== FKBP8, Peptidylprolyl isomerase in Sus scrofa ==

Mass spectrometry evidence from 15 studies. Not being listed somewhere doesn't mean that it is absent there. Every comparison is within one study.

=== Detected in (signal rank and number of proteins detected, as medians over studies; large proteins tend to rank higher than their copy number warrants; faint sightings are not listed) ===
- proximal colon: rank 890 of 3500 (1 study)
- ileum: rank 930 of 3300 (1 study)
- caudate nucleus: rank 1300 of 5100 (1 study)
- pancreatic ductal organoids: rank 1700 of 8300 (1 study)
- cecum: rank 1100 of 3500 (1 study)
- granulosa cells: rank 1200 of 3700 (2 studies, 850 to 1600)
- duodenum: rank 1300 of 3500 (1 study)
- stomach pylorus: rank 1200 of 3000 (1 study)
- anterior pituitary cells: rank 2000 of 6400 (1 study)
- left atrium: rank 1800 of 5200 (1 study)
- liver: rank 1900 of 5600 (1 study)
- right ventricle: rank 1800 of 5000 (1 study)
- cerebral cortex: rank 1700 of 4600 (1 study)
- stomach fundus: rank 1200 of 2400 (1 study)
- jejunum: rank 1500 of 3500 (1 study)
- right atrium: rank 1900 of 5200 (1 study)
- left ventricle: rank 1900 of 5000 (1 study)
- distal colon: rank 1600 of 3200 (1 study)
- endometrium: rank 2400 of 5100 (1 study)
- pancreas: rank 3000 of 6500 (2 studies, 2100 to 3900)
- lung: rank 2600 of 4600 (1 study)
- kidney: rank 2200 of 3300 (1 study)
- longissimus dorsi muscle: rank 3400 of 5100 (1 study)
- lung: rank 3900 of 6100 (1 study)